SRSF11 – Serine/arginine-rich splicing factor 11, Homo sapiens [Q05519] (entries 1 to 233 of 932)

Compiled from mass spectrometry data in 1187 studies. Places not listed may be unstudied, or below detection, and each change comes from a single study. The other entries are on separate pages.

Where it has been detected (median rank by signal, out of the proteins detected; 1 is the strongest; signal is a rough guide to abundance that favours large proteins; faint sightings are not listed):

- HEL cells	rank 200 of 5500 (1 study)
- stem cell-derived islets	rank 210 of 4700 (1 study)
- iPSC-derived retinal pigment epithelium	rank 320 of 7600 (1 study)
- SEM cells	rank 370 of 8100 (1 study)
- VL-17A cells	rank 340 of 6100 (1 study)
- BeWo b30 cells	rank 280 of 4000 (1 study)
- hESC-derived organoids	rank 400 of 7200 (1 study)
- QBI-293 cells	rank 420 of 7000 (1 study)
- EA.hy926 cells	rank 520 of 7900 (2 studies, 410 to 620)
- double-positive cells	rank 500 of 5800 (1 study)
- hair shaft	rank 140 of 440 (1 study)
- TIG-3 cells	rank 540 of 6700 (1 study)
- neurons	rank 520 of 5800 (1 study)
- MEG-01 cells	rank 590 of 7300 (2 studies, 530 to 640)
- medulloblastoma	rank 610 of 7700 (2 studies, 530 to 680)
- KM12 cells	rank 520 of 5500 (2 studies, 220 to 830)
- cholangiocytes	rank 630 of 7500 (1 study)
- T2 cells	rank 510 of 4700 (1 study)
- trophectoderm-like cells	rank 690 of 8600 (1 study)
- LP-1 cells	rank 680 of 8100 (1 study)
- lymphoma cell lines	rank 730 of 9100 (1 study)
- medulloblastoma tumor	rank 700 of 8300 (1 study)
- hematopoietic stem cells	rank 480 of 3500 (1 study)
- HEK293A cells	rank 560 of 4400 (1 study)
- SU-DIPGXIII cells	rank 440 of 2600 (1 study)
- NT2 cells	rank 680 of 6100 (2 studies, 680 to 690)
- IGROV1 cells	rank 640 of 5200 (1 study)
- OPM-2 cells	rank 810 of 8100 (1 study)
- HMC3 cells	rank 810 of 8100 (2 studies, 750 to 870)
- ACH-3P cells	rank 460 of 2600 (1 study)
- 1321N1 cells	rank 990 of 11000 (1 study)
- tonsil	rank 680 of 5000 (1 study)
- Panc 10.05 cells	rank 720 of 5500 (1 study)
- HD-MB03 cells	rank 650 of 4300 (2 studies, 510 to 780)
- COR-L24 cells	rank 920 of 8500 (1 study)
- imBMEP-A cells	rank 590 of 3500 (1 study)
- HSC-6 cells	rank 580 of 3200 (1 study)
- HEK293 Flp-In cells	rank 930 of 8400 (1 study)
- ES-2 cells	rank 710 of 4800 (1 study)
- H460 cells	rank 710 of 4800 (2 studies, 490 to 930)
- MD55A3 cells	rank 920 of 7700 (1 study)
- brain endothelial cells	rank 970 of 8500 (1 study)
- KYSE-270 cells	rank 960 of 8300 (1 study)
- cultured adipocytes	rank 820 of 6000 (1 study)
- Merkel cell carcinoma xenograft tumor (Homo sapiens with Mus musculus)	rank 1100 of 11000 (1 study)
- SW1990 cells	rank 900 of 7000 (1 study)
- EGI-1 cells	rank 830 of 5800 (1 study)
- prostate cancer cells	rank 920 of 7100 (3 studies, 580 to 1700)
- embryonic stem cells	rank 930 of 7100 (6 studies, 620 to 1700)
- NT2-D1 cells	rank 770 of 4800 (1 study)
- lung endothelial cells	rank 1000 of 8500 (1 study)
- neural stem cells	rank 1000 of 8400 (2 studies, 950 to 1100)
- OVCAR-3 cells	rank 960 of 7300 (3 studies, 730 to 1800)
- kidney endothelial cells	rank 1000 of 8500 (1 study)
- IMR-32 cells	rank 640 of 3200 (1 study)
- SNU-423 cells	rank 920 of 6600 (1 study)
- HAP1 cells	rank 960 of 7000 (12 studies, middle half 680 to 1300)
- telencephalic organoids	rank 880 of 5900 (1 study)
- HK-2 cells	rank 780 of 4600 (2 studies, 530 to 1000)
- endothelial colony forming cells	rank 1100 of 8300 (1 study)
- NIH:OVCAR-3 cells	rank 820 of 4900 (1 study)
- iPSC-derived endothelial cells	rank 960 of 6700 (1 study)
- iPSC-derived neuronal cells	rank 1000 of 7600 (1 study)
- A2780 cells	rank 920 of 6100 (4 studies, 140 to 1800)
- choroid plexus organoids	rank 940 of 6300 (1 study)
- LS180 cells	rank 1200 of 11000 (1 study)
- CD4+ T cells	rank 1000 of 7700 (3 studies, 960 to 1700)
- H1299 cells	rank 1000 of 7300 (3 studies, 500 to 4200)
- H441 cells	rank 1000 of 7600 (3 studies, 930 to 1100)
- NCI-H23 cells	rank 880 of 5400 (2 studies, 810 to 960)
- NCI-H660 cells	rank 1200 of 9500 (1 study)
- iPSC-derived neurons	rank 990 of 6800 (6 studies, 250 to 1700)
- NCI-H292 cells	rank 940 of 6000 (1 study)
- pancreas	rank 960 of 6200 (3 studies, 790 to 3500)
- HEK293T cells	rank 880 of 5300 (46 studies, middle half 650 to 1200)
- Flp-In 293 cells	rank 1100 of 7700 (1 study)
- cardiac endothelial cells	rank 1100 of 8400 (1 study)
- OCI-Ly1 cells	rank 1100 of 7900 (1 study)
- T-REx-293 cells	rank 1000 of 7100 (2 studies, 990 to 1100)
- OV231 cells	rank 1000 of 7200 (1 study)
- blood outgrowth endothelial cells	rank 1100 of 8300 (1 study)
- mobilized peripheral blood CD34+ cells	rank 1100 of 8300 (1 study)
- iPSC-derived cardiomyocyte differentiation culture	rank 820 of 4400 (1 study)
- KARPAS-45 cells	rank 720 of 3400 (1 study)
- OVSAHO cells	rank 890 of 5000 (1 study)
- HMEC-1 cells	rank 730 of 3300 (1 study)
- HEL92.1.7 cells	rank 960 of 5800 (1 study)
- Ishikawa cells	rank 930 of 5400 (2 studies, 810 to 1000)
- HGEK-16 gingival keratinocytes (Homo sapiens with Aggregatibacter actinomycetemcomitans)	rank 740 of 3300 (1 study)
- LM3 cells	rank 930 of 5300 (1 study)
- D283 Med cells	rank 1300 of 9600 (1 study)
- neural progenitor cells	rank 980 of 5700 (5 studies, 400 to 1800)
- liver endothelial cells	rank 1200 of 8400 (1 study)
- HGEK-16 gingival keratinocytes (Homo sapiens with Aggregatibacter aphrophilus with Aggregatibacter actinomycetemcomitans)	rank 750 of 3300 (1 study)
- A673 cells	rank 1000 of 5900 (2 studies, 300 to 1700)
- leukemic stem/progenitor cells	rank 1200 of 7800 (1 study)
- SCC-25 cells	rank 760 of 3300 (1 study)
- OV81.2 cells	rank 1100 of 7200 (1 study)
- LOUCY cells	rank 810 of 3600 (1 study)
- Hep3B2.1-7 cells	rank 1100 of 6600 (1 study)
- SUP-T1 cells	rank 700 of 2700 (2 studies, 610 to 790)
- B-ALL cells	rank 580 of 1800 (1 study)
- BJ-5ta cells	rank 1100 of 6400 (1 study)
- CD8+ CAR-T cells	rank 1100 of 6400 (1 study)
- Huh7 cells	rank 1100 of 7000 (12 studies, middle half 970 to 1400)
- lentoid bodies	rank 1300 of 8700 (1 study)
- HGEK-16 gingival keratinocytes	rank 760 of 3100 (1 study)
- UT-7 cells	rank 1100 of 5900 (1 study)
- HEK293 cells	rank 1000 of 5400 (53 studies, middle half 740 to 1300)
- peripheral blood leukocytes	rank 880 of 4100 (1 study)
- MV4-11 cells	rank 1100 of 6700 (5 studies, 780 to 1800)
- HCT-15 cells	rank 1100 of 5900 (2 studies, 630 to 1500)
- LUHMES cells	rank 960 of 4700 (2 studies, 900 to 1000)
- tumor	rank 1100 of 6200 (1 study)
- MIA PaCa-2 cells	rank 1000 of 5200 (11 studies, middle half 590 to 1300)
- AML blasts	rank 1100 of 5800 (2 studies, 780 to 1300)
- HGEK-16 gingival keratinocytes (Homo sapiens with Aggregatibacter aphrophilus)	rank 810 of 3300 (1 study)
- MOLT-4 cells	rank 1000 of 5600 (2 studies, 980 to 1100)
- PeTa cells	rank 860 of 3700 (1 study)
- HPB-ALL cells	rank 800 of 3200 (1 study)
- SK-N-BE(2)-C cells	rank 980 of 4700 (1 study)
- OCI-AML5 cells	rank 1100 of 5900 (1 study)
- differentiated neural progenitor cells	rank 1100 of 5900 (1 study)
- PSN1 cells	rank 1300 of 8900 (1 study)
- Flp-In T-REx 293 cells	rank 1300 of 8300 (1 study)
- induced pluripotent stem cells	rank 1200 of 7000 (20 studies, middle half 800 to 1500)
- motor cortex	rank 800 of 3000 (1 study)
- U1 cells (Homo sapiens with Human immunodeficiency virus 1)	rank 1200 of 6400 (1 study)
- ALL-SIL cells	rank 830 of 3300 (1 study)
- SNU-387 cells	rank 1200 of 6300 (2 studies, 860 to 1500)
- SW480 and SW620 cells	rank 880 of 3700 (1 study)
- Burkitt lymphoma tumor	rank 1000 of 4900 (1 study)
- intermediate monocytes	rank 940 of 4100 (1 study)
- Ramos cells	rank 980 of 4500 (5 studies, 740 to 1200)
- low-grade serous ovarian carcinoma cell lines	rank 1100 of 5500 (1 study)
- medial ganglionic eminence	rank 410 of 760 (1 study)
- WaGa cells (Homo sapiens with Merkel cell polyomavirus)	rank 960 of 4200 (1 study)
- aortic smooth muscle cells	rank 1100 of 5300 (1 study)
- iPSC-derived cardiac cells	rank 1200 of 6800 (1 study)
- SET-2 cells	rank 1100 of 5900 (1 study)
- LS174T cells	rank 1000 of 4700 (2 studies, 890 to 1200)
- U937 cells	rank 1100 of 5800 (5 studies, 300 to 1400)
- RPMI-8226 cells	rank 1000 of 4900 (3 studies, 970 to 1400)
- SW620 cells	rank 1200 of 6500 (5 studies, 990 to 1900)
- HSB-2 cells	rank 870 of 3300 (1 study)
- CaOV3 cells	rank 1100 of 5000 (1 study)
- peripheral blood leukemia cells	rank 1100 of 5600 (3 studies, 1000 to 1300)
- colorectal cancer organoids	rank 1200 of 6200 (3 studies, 940 to 3200)
- P12-ICHIKAWA cells	rank 880 of 3300 (1 study)
- skin tumor	rank 1200 of 6500 (1 study)
- Jurkat cells	rank 1200 of 5600 (19 studies, middle half 920 to 1300)
- Panc-1 cells	rank 1200 of 5900 (7 studies, 580 to 3000)
- OMM2.3 cells	rank 880 of 3300 (1 study)
- CCRF-CEM cells	rank 930 of 3600 (1 study)
- N/TERT-1 keratinocytes	rank 1300 of 6900 (1 study)
- AML cells	rank 1200 of 5800 (4 studies, 1000 to 2400)
- SeAx cells	rank 920 of 3500 (1 study)
- NLF cells	rank 930 of 3600 (1 study)
- KM12SM cells	rank 1300 of 6700 (1 study)
- KURAMOCHI cells	rank 1100 of 5100 (1 study)
- metastatic tumor	rank 710 of 2100 (1 study)
- SK-MEL-239 cells	rank 1100 of 4700 (1 study)
- H9 embryonic stem cells	rank 1100 of 4600 (1 study)
- HPAC cells	rank 1000 of 4300 (2 studies, 700 to 1400)
- LM2 cells	rank 1400 of 7400 (1 study)
- THP-1 cells	rank 1100 of 4600 (18 studies, middle half 830 to 1300)
- MNT-1 cells	rank 1200 of 5800 (2 studies, 1000 to 1400)
- pericytes (Homo sapiens with Severe acute respiratory syndrome coronavirus 2)	rank 1300 of 6500 (1 study)
- DAOY cells	rank 1200 of 5900 (2 studies, 640 to 1800)
- PLB-985 cells	rank 1200 of 5900 (1 study)
- HUVEC-CS cells	rank 1200 of 5900 (1 study)
- IMR-90 cells	rank 1400 of 7500 (1 study)
- MM.1S cells	rank 1200 of 5600 (8 studies, middle half 1100 to 1500)
- DU145 cells	rank 1300 of 6200 (2 studies, 1200 to 1300)
- RS4;11 cells	rank 1200 of 5800 (1 study)
- thymus	rank 890 of 3100 (1 study)
- SW1463 cells	rank 1500 of 8600 (1 study)
- CD34+ hematopoietic stem/progenitor cells	rank 1300 of 7000 (1 study)
- 22Rv1 cells	rank 1200 of 5100 (8 studies, middle half 880 to 1600)
- KM12L4a cells	rank 1200 of 5600 (1 study)
- cerebral organoids	rank 1200 of 5400 (9 studies, middle half 660 to 1600)
- MDA-MB-415 cells	rank 1000 of 4000 (1 study)
- K562 cells	rank 1200 of 5900 (23 studies, middle half 810 to 1700)
- blood neutrophils	rank 1000 of 4000 (5 studies, 510 to 1400)
- pancreatic neuroendocrine neoplasm	rank 1400 of 7000 (1 study)
- endometrium	rank 1000 of 4000 (1 study)
- MOLT-16 cells	rank 940 of 3400 (1 study)
- HL-60 cells	rank 1200 of 5400 (5 studies, 500 to 2500)
- triple-negative breast cancer cells	rank 780 of 2300 (1 study)
- AC16 cells	rank 1300 of 6500 (2 studies, 1100 to 1600)
- breast	rank 1300 of 6600 (2 studies, 1200 to 1400)
- MKL-1 cells (Homo sapiens with Merkel cell polyomavirus)	rank 1000 of 3900 (1 study)
- naive T cells	rank 1200 of 5400 (1 study)
- NB4 cells	rank 1200 of 4900 (2 studies, 1100 to 1200)
- SW480 cells	rank 1400 of 6700 (8 studies, middle half 1200 to 1500)
- KM12C cells	rank 1400 of 6800 (1 study)
- EOL-1 cells	rank 1300 of 5900 (1 study)
- SU.86.86 cells	rank 1500 of 7900 (1 study)
- lateral ganglionic eminence	rank 470 of 770 (1 study)
- Expi293F cells	rank 990 of 3400 (1 study)
- placenta barrier model	rank 1400 of 7000 (1 study)
- PEER cells	rank 990 of 3400 (1 study)
- SK-N-BE(2) cells (Homo sapiens with Human alphaherpesvirus 3)	rank 1300 of 5600 (1 study)
- ventricular zone	rank 870 of 2600 (1 study)
- PEO1 cells	rank 1400 of 6300 (1 study)
- glioblastoma cells	rank 1400 of 6400 (5 studies, 1200 to 2000)
- dermal microvascular endothelial cells	rank 1400 of 6700 (2 studies, 1300 to 1500)
- HCT116 cells	rank 1200 of 5300 (33 studies, middle half 1100 to 1400)
- VCaP cells	rank 1400 of 6300 (2 studies, 880 to 1800)
- skin fibroblasts	rank 1200 of 4400 (7 studies, 80 to 2700)
- colon cancer cells	rank 1400 of 6100 (1 study)
- mammary epithelial and breast cancer cell lines	rank 1100 of 4300 (1 study)
- articular chondrocytes	rank 1500 of 7200 (1 study)
- Mono-Mac-6 cells	rank 1400 of 6000 (1 study)
- ovarian clear cell carcinoma cells	rank 1400 of 6100 (1 study)
- SNU-C5 cells (Homo sapiens with Escherichia coli)	rank 1700 of 9100 (1 study)
- PL-21 cells	rank 1300 of 5700 (1 study)
- PC-3 and PC-3M cells	rank 900 of 2600 (1 study)
- OKF6/TERT1 cells	rank 1100 of 4100 (1 study)
- cortical plate	rank 900 of 2600 (1 study)
- pericytes (Homo sapiens with Human immunodeficiency virus 1 with Severe acute respiratory syndrome coronavirus 2)	rank 1400 of 6500 (1 study)
- SUM159PT cells	rank 1300 of 5600 (5 studies, 1100 to 2200)
- T47D cells	rank 1200 of 4800 (7 studies, 850 to 2500)
- liver metastasis	rank 1500 of 7000 (1 study)
- KG-1a cells	rank 1400 of 6000 (1 study)
- striatum	rank 520 of 840 (1 study)
- SD-1 cells	rank 1400 of 5700 (1 study)
- HT-29 cells	rank 1500 of 7100 (6 studies, 1100 to 2100)
- KMS-34 cells	rank 1200 of 4700 (1 study)
- ML-2 cells	rank 1400 of 5800 (1 study)
- 1BR3-hTERT cells	rank 1600 of 7400 (1 study)
- aortic endothelial cells	rank 1400 of 6100 (2 studies, 970 to 1900)
- A375 cells	rank 1400 of 5800 (15 studies, middle half 940 to 1700)